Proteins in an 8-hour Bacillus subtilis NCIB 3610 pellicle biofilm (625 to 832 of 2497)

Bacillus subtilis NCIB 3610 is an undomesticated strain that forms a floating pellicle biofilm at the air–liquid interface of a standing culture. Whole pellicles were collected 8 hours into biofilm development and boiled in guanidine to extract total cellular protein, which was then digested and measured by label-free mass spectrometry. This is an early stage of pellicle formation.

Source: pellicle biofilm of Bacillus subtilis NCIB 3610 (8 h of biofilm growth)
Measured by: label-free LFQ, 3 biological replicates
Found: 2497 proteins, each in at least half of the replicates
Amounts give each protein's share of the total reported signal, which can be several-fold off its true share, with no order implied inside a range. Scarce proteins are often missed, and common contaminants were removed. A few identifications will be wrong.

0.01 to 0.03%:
abh, Putative transition state regulator Abh [P39758]
appF, Oligopeptide transport ATP-binding protein AppF [P42065]
aroE, Shikimate dehydrogenase (NADP(+)) [P54374]
aroH, Chorismate mutase AroH [P19080]
bacB, H2HPP isomerase [P39639]
bdbA, Disulfide bond formation protein A [P68570]
bdr, Bacilliredoxin reductase Bdr [P50736]
bfmBAA, 2-oxoisovalerate dehydrogenase subunit alpha [P37940]
bfmBAB, 2-oxoisovalerate dehydrogenase subunit beta [P37941]
bfmBB, Lipoamide acyltransferase component of branched-chain alpha-keto acid dehydrogenase complex [P37942]
bshB2, Probable N-acetyl-alpha-D-glucosaminyl L-malate deacetylase 2 [O31857]
bshC, Putative cysteine ligase BshC [P55342]
cheR, Chemotaxis protein methyltransferase [P31105]
copA, Copper-exporting P-type ATPase [O32220]
cspC, Cold shock protein CspC [P39158]
ctpA, Carboxy-terminal processing protease CtpA [O34666]
dapF, Diaminopimelate epimerase [O32114]
darA, Cyclic di-AMP receptor A [P37538]
degS, Signal transduction histidine-protein kinase/phosphatase DegS [P13799]
dhaS, Putative aldehyde dehydrogenase DhaS [O34660]
disA, DNA integrity scanning protein DisA [P37573]
dltD, Protein DltD [P39578]
dppE, Dipeptide-binding protein DppE [P26906]
dxs, 1-deoxy-D-xylulose-5-phosphate synthase [P54523]
fabZ, 3-hydroxyacyl-[acyl-carrier-protein] dehydratase FabZ [P94584]
floT, Flotillin-like protein FloT [O32076]
folB, Dihydroneopterin aldolase [P28823]
frlB, Fructosamine deglycase FrlB [O32157]
fruA, PTS system fructose-specific EIIABC component [P71012]
ftsE, Cell division ATP-binding protein FtsE [O34814]
ftsX, Cell division protein FtsX [O34876]
ftsY, Signal recognition particle receptor FtsY [P51835]
galK, Galactokinase [P39574]
galM, Aldose 1-epimerase [P39840]
galT, Galactose-1-phosphate uridylyltransferase [P39575]
gntZ, 6-phosphogluconate dehydrogenase, NAD(+)-dependent, decarboxylating [P12013]
hisF, Imidazole glycerol phosphate synthase subunit HisF [O34727]
hprK, HPr kinase/phosphorylase [O34483]
hslO, 33 kDa chaperonin [P37565]
htrA, Serine protease Do-like HtrA [O34358]
hxlA, 3-hexulose-6-phosphate synthase [P42405]
iolA, Malonate-semialdehyde dehydrogenase [P42412]
iolU, scyllo-inositol 2-dehydrogenase (NADP(+)) IolU [O05265]
ispH, 4-hydroxy-3-methylbut-2-enyl diphosphate reductase [P54473]
ligA, DNA ligase [O31498]
lipM, Octanoyltransferase LipM [P54511]
map, Methionine aminopeptidase 1 [P19994]
mccA, O-acetylserine dependent cystathionine beta-synthase [O05393]
mcsB, Protein-arginine kinase [P37570]
metAA, Homoserine O-acetyltransferase [P54167]
miaB, tRNA-2-methylthio-N(6)-dimethylallyladenosine synthase [O31778]
mleA, NAD-dependent malic enzyme 1 [P54572]
mnmE, tRNA modification GTPase MnmE [P25811]
msrA, Peptide methionine sulfoxide reductase MsrA [P54154]
msrB, Peptide methionine sulfoxide reductase MsrB [P54155]
mtaB, Threonylcarbamoyladenosine tRNA methylthiotransferase MtaB [P54462]
mtnX, 2-hydroxy-3-keto-5-methylthiopentenyl-1-phosphate phosphatase [O31667]
mtrB, Transcription attenuation protein MtrB [P19466]
murAB, UDP-N-acetylglucosamine 1-carboxyvinyltransferase 2 [P19670]
murD, UDP-N-acetylmuramoylalanine--D-glutamate ligase [Q03522]
murG, UDP-N-acetylglucosamine--N-acetylmuramyl-(pentapeptide) pyrophosphoryl-undecaprenol N-acetylglucosamine transferase [P37585]
mutSB, Putative endonuclease MutS2 [P94545]
nadB, L-aspartate oxidase [P38032]
nasD, Nitrite reductase [NAD(P)H] [P42435]
nfrA1, FMN reductase (NADPH) [P39605]
nhaX, Stress response protein NhaX [O07552]
noc, Nucleoid occlusion protein [P37524]
nrgB, Nitrogen regulatory PII-like protein [Q07428]
nudF, ADP-ribose pyrophosphatase [P54570]
opuAC, Glycine betaine-binding protein OpuAC [P46922]
opuCA, Glycine betaine/carnitine/choline transport ATP-binding protein OpuCA [O34992]
panC, Pantothenate synthetase [P52998]
patB, Cystathionine beta-lyase PatB [Q08432]
pbpD, Penicillin-binding protein 4 [P40750]
pckA, Phosphoenolpyruvate carboxykinase (ATP) [P54418]
phoP, Alkaline phosphatase synthesis transcriptional regulatory protein PhoP [P13792]
pksC, Polyketide biosynthesis malonyl CoA-acyl carrier protein transacylase PksC [O34825]
pksS, Polyketide biosynthesis cytochrome P450 PksS [O31785]
plsC, 1-acyl-sn-glycerol-3-phosphate acyltransferase [O07584]
plsX, Phosphate acyltransferase [P71018]
pnbA, Para-nitrobenzyl esterase [P37967]
polX, DNA polymerase/3'-5' exonuclease PolX [P94544]
ppnKA, NAD kinase 1 [O31612]
ppsA, Plipastatin synthase subunit A [P39845]
ppsB, Plipastatin synthase subunit B [P39846]
ppsC, Plipastatin synthase subunit C [P39847]
ppsE, Plipastatin synthase subunit E [O31827]
prmA, Ribosomal protein L11 methyltransferase [P54460]
pstS, Phosphate-binding protein PstS [P46338]
pth, Peptidyl-tRNA hydrolase [P37470]
ptsA, Phosphotransferase enzyme IIA component PtsA [P50829]
purN, Phosphoribosylglycinamide formyltransferase [P12040]
purR, Purine biosynthesis transcriptional repressor PurR [P37551]
purU, Formyltetrahydrofolate deformylase [O34990]
pyrB, Aspartate carbamoyltransferase catalytic subunit [P05654]
pyrD, Dihydroorotate dehydrogenase B (NAD(+)), catalytic subunit [P25996]
pyrK, Dihydroorotate dehydrogenase B (NAD(+)), electron transfer subunit [P25983]
qoxB, Quinol oxidase subunit 1 [P34956]
queA, S-adenosylmethionine:tRNA ribosyltransferase-isomerase [O32054]
rbgA, Ribosome biogenesis GTPase A [O31743]
ribD, Riboflavin biosynthesis protein RibD [P17618]
ribE, Riboflavin synthase [P16440]
ridA, 2-iminobutanoate/2-iminopropanoate deaminase [P37552]
rimP, Ribosome maturation factor RimP [P32726]
rnc, Ribonuclease 3 [P51833]
rpmB, Large ribosomal subunit protein bL28 [P37807]
rpmC, Large ribosomal subunit protein uL29 [Q65P99]
rsbRA, RsbT co-antagonist protein RsbRA [P42409]
rsmB, Probable ribosomal RNA small subunit methyltransferase B [P94464]
rsmH, Ribosomal RNA small subunit methyltransferase H [Q07876]
scmL, S-(2-succino)cysteine N-acetyltransferase [P54951]
sepF, Cell division protein SepF [O31728]
sigB, RNA polymerase sigma-B factor [P06574]
sufA, Uncharacterized protein SufA [O32113]
sufU, Zinc-dependent sulfurtransferase SufU [O32163]
sunS, Glycosyltransferase SunS [O64036]
tagU, Polyisoprenyl-teichoic acid--peptidoglycan teichoic acid transferase TagU [Q02115]
tagV, Polyisoprenyl-teichoic acid--peptidoglycan teichoic acid transferase TagV [P96499]
tcdA, tRNA threonylcarbamoyladenosine dehydratase [O32037]
tcyJ, L-cystine-binding protein TcyJ [O34406]
tgt, Queuine tRNA-ribosyltransferase [O32053]
tlpB, Methyl-accepting chemotaxis protein TlpB [P39217]
tlpC, Methyl-accepting chemotaxis protein TlpC [P39209]
trhO, tRNA uridine(34) hydroxylase [O31457]
trhP1, tRNA hydroxylation protein P1 [O32034]
trpD, Anthranilate phosphoribosyltransferase [P03947]
uvrA, UvrABC system protein A [O34863]
uvrB, UvrABC system protein B [P37954]
vmlR, Ribosome protection protein VmlR [P39115]
vpr, Minor extracellular protease Vpr [P29141]
yabD, Uncharacterized metal-dependent hydrolase YabD [P37545]
yabR, Uncharacterized protein YabR [P37560]
yacO, Putative TrmH family tRNA/rRNA methyltransferase YacO [Q06753]
yccF, Uncharacterized protein YccF [O34478]
ydaP, Putative thiamine pyrophosphate-containing protein YdaP [P96591]
ydcI, Uncharacterized protein YdcI [O31489]
yddK, Uncharacterized protein YddK [P96648]
ydhE, Uncharacterized UDP-glucosyltransferase YdhE [O05496]
ydhK, Uncharacterized protein YdhK [O05503]
ydiS, Type II restriction enzyme BsuMI component YdiS [O34885]
ydjF, Phage shock protein A homolog [P54617]
ydjI, Uncharacterized protein YdjI [O34789]
yerC, Uncharacterized protein YerC [Q7BVT7]
yerH, Uncharacterized lipoprotein YerH [O34629]
yfhM, AB hydrolase superfamily protein YfhM [O31581]
yfjR, Uncharacterized oxidoreductase YfjR [O34969]
yfmJ, Putative NADP-dependent oxidoreductase YfmJ [O34812]
yfmM, Uncharacterized ABC transporter ATP-binding protein YfmM [O34512]
yfmR, Uncharacterized ABC transporter ATP-binding protein YfmR [O06476]
yhaH, Uncharacterized membrane protein YhaH [O07516]
yhaM, 3'-5' exoribonuclease YhaM [O07521]
yhcX, Probable hydrolase YhcX [P54608]
yhdN, Aldo-keto reductase YhdN [P80874]
yhfE, Putative aminopeptidase YhfE [O07603]
yhfI, Probable metallo-hydrolase YhfI [O07607]
yhfP, Putative quinone oxidoreductase YhfP [O07615]
yhfQ, Putative ABC transporter substrate-binding lipoprotein YhfQ [C0SP94]
yjjA, Uncharacterized protein YjjA [O34394]
ykrA, Putative phosphatase YkrA [Q45494]
yktB, UPF0637 protein YktB [Q45498]
ylbA, Uncharacterized protein YlbA [O34743]
ylyB, Uncharacterized RNA pseudouridine synthase YlyB [Q45480]
ymdB, 2',3'-cyclic-nucleotide 2'-phosphodiesterase [O31775]
ymfF, Probable inactive metalloprotease YmfF [O31764]
ymfM, Uncharacterized membrane protein YmfM [O31771]
ymxG, Uncharacterized zinc protease YmxG [Q04805]
yneF, UPF0154 protein YneF [P45708]
yneT, Uncharacterized protein YneT [Q45065]
yopQ, SPbeta prophage-derived uncharacterized protein YopQ [O34448]
ypiA, TPR repeat-containing protein YpiA [P54389]
ypjQ, Uncharacterized protein YpjQ [P54173]
ypsC, Putative RNA methyltransferase YpsC [P50840]
ypvA, Probable ATP-dependent helicase YpvA [P50831]
yqcF, Immunity protein YqcF [P45941]
yqeG, Probable phosphatase YqeG [P54452]
yqeH, Uncharacterized protein YqeH [P54453]
yqfO, GTP cyclohydrolase 1 type 2 homolog [P54472]
yqgX, Probable metallo-hydrolase YqgX [P54501]
yqhY, Uncharacterized protein YqhY [P54519]
yqzC, Uncharacterized protein YqzC [O32023]
yrbF, Sec translocon accessory complex subunit YrbF [O32052]
yrkL, Uncharacterized NAD(P)H oxidoreductase YrkL [P54439]
yrzB, UPF0473 protein YrzB [O34828]
ysnA, dITP/XTP pyrophosphatase [P94558]
ytoP, Putative aminopeptidase YtoP [O34924]
ytoQ, Uncharacterized protein YtoQ [O34305]
yueB, ESX secretion system protein YueB [O32101]
yueC, ESX secretion system protein YueC [O32100]
yueD, Benzil reductase ((S)-benzoin forming) [O32099]
yugH, Putative aminotransferase YugH [Q795M6]
yugK, Probable NADH-dependent butanol dehydrogenase 2 [O05240]
yukB, ESX secretion system protein YukB [C0SPA7]
yukC, ESX secretion system protein YukC [P71070]
yukJ, Uncharacterized protein YukJ [C0SPB1]
yutF, 5'-nucleotidase YutF [O32125]
yutI, Putative nitrogen fixation protein YutI [O32119]
yvbK, Uncharacterized N-acetyltransferase YvbK [O32248]
yvcJ, Nucleotide-binding protein YvcJ [O06973]
yvdD, LOG family protein YvdD [O06986]
yvgL, Putative ABC transporter substrate-binding lipoprotein YvgL [O32208]
yvrC, Uncharacterized ABC transporter substrate-binding lipoprotein YvrC [O34805]
yvrD, Uncharacterized oxidoreductase YvrD [O34782]
yvzA, Uncharacterized protein YvzA [O32265]
ywhD, Uncharacterized protein YwhD [P70996]
ywtE, 5-amino-6-(5-phospho-D-ribitylamino)uracil phosphatase YwtE [P96741]
yxbC, Uncharacterized protein YxbC [P46327]
yxxD, Immunity protein YxxD [P40737]
yybN, Uncharacterized protein YybN [P37490]